## Arabidopsis thaliana FTSH10, ATP-dependent zinc metalloprotease FTSH 10, mitochondrial [Q8VZI8]

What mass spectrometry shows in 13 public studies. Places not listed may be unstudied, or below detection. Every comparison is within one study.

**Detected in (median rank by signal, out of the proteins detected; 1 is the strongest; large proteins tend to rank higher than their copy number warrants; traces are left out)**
- seed: #2100 of 7800 (1 study)
- leaf epidermis (Arabidopsis thaliana with Fusarium graminearum): #2300 of 3600 (1 study)
- cell suspension culture: #2600 of 4800 (1 study)
- mature pollen: #2600 of 3700 (1 study)
- seedling: #3100 of 4900 (2 studies, 2900 to 3400)
- whole plant: #4100 of 7700 (2 studies, 3200 to 5000)

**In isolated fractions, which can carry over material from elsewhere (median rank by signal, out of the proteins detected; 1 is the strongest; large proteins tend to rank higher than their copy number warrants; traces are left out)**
- seed, polysomes: #1000 of 5300 (1 study)

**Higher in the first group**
- ciaf1-1 mutant vs wild type Col-0 [leaves of mature rosette of Arabidopsis thaliana]: 1.6x (n=2)
- proUBQ10::sfGFP-MfnG (OMY-producing) vs wild type [roots of 14-day-old Arabidopsis thaliana seedlings grown on MS Gelzan plates]: 1.7x (n=3)
- Cvi-0 vs Col-0, imbibed seeds, polysomal fraction [seeds of Arabidopsis thaliana accession Cvi-0 vs seeds of Arabidopsis thaliana accession Col-0]: 2.3x (n=3)
- 150 mM NaCl for 2 days vs untreated, in Col-0 [seedlings of Arabidopsis thaliana Col-0]: 2x (n=3)
- nitrogen starvation vs control with nitrogen [Arabidopsis thaliana Col-0 plants]: 10x (n=4)
- nitrogen starvation vs control with nitrogen, in atg5 knockout [Arabidopsis thaliana plants]: 4.7x (n=4)
- nitrogen starvation vs control with nitrogen, in atg7 knockout [Arabidopsis thaliana plants]: 4.8x (n=4)
- nitrogen starvation vs control with nitrogen, in atg8 nine-gene mutant [Arabidopsis thaliana plants]: 2.8x (n=4)

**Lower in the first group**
- carbon starvation vs control with carbon [Arabidopsis thaliana Col-0 plants]: 2.6x (n=4)
- carbon starvation vs control with carbon, in atg7 knockout [Arabidopsis thaliana plants]: 2.2x (n=4)
- carbon starvation vs control with carbon, in atg8 nine-gene mutant [Arabidopsis thaliana plants]: 1.8x (n=4)

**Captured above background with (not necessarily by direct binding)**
- IMTACT affinity-purified vs crude mitochondrial fraction, flower buds [mitochondria from flower buds of Arabidopsis thaliana expressing the IMTACT construct]: 3.3x (n=4)
- mRACE pull-down of MTF-labelled mitochondria vs wild-type negative control, seedlings [mRACE affinity purifications from seedlings of Arabidopsis thaliana]: 4.3x (n=4)